Title: Rattus norvegicus Parp9 (Poly (ADP-ribose) polymerase family, member 9)

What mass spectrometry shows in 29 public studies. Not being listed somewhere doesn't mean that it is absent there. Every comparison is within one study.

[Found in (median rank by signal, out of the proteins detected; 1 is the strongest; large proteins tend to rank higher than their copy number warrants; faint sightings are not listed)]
bone marrow mesenchymal stromal cells [rank 460 of 7300 (1 study)]
biotube graft [rank 570 of 1600 (1 study)]
neurointermediate lobe of pituitary [rank 1200 of 7400 (2 studies)]
Sertoli cells [rank 1300 of 4400 (1 study)]
cardiomyocytes [rank 1500 of 5500 (1 study)]
liver [rank 1700 of 3900 (6 studies, 1100 to 2600)]
kidney [rank 2500 of 7600 (2 studies, 670 to 4400)]
heart [rank 2600 of 6700 (1 study)]
R28 cells [rank 2000 of 4200 (1 study)]
thymus [rank 2300 of 3800 (1 study)]
glomerulus [rank 3200 of 6200 (1 study)]
cultured neuronal cells [rank 3200 of 6300 (1 study)]
lung [rank 3600 of 7600 (2 studies, 3500 to 3700)]
prostate [rank 2600 of 3900 (1 study)]
NR8383 cells [rank 3600 of 6000 (1 study)]
INS-1E cells [rank 4900 of 10000 (1 study)]
right atrium [rank 3900 of 5700 (1 study)]
kidney tubules [rank 4000 of 5900 (1 study)]
spinal cord [rank 4600 of 6900 (2 studies, 4500 to 4800)]

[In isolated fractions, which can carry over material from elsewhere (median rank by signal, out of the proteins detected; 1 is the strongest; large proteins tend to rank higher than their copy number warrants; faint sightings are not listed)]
INS-1E cells, nucleus [rank 1400 of 9300 (1 study)]

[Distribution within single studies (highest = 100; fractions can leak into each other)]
fractions of INS-1E cells: nucleus 100, whole 12, cytoplasm 10, membranes 9

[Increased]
NHE6 knockout vs wild type, in hippocampus of 8.5-month-old male rats: 1.5-fold (n=7)
7-day myotubes vs undifferentiated myoblasts, in membrane-enriched fraction of rat L6 myoblast cell line differentiated into myotubes: 1.4-fold (n=3)
pregnancy (day 18 of gestation) vs non-pregnant, in liver of adult female Wistar rats: 1.5-fold (n=7)
Tbx18 transduction vs GFP transduction, in neonatal rat ventricular myocytes in culture: 2.3-fold (n=5)

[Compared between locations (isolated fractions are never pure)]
cytoplasm vs total lysate, in Rattus norvegicus INS-1E cells: 1.6-fold lower (n=3)
membrane fraction vs total lysate, in Rattus norvegicus INS-1E cells: 1.6-fold lower (n=3)
nucleus vs total lysate, in Rattus norvegicus INS-1E cells: 8-fold higher (n=3)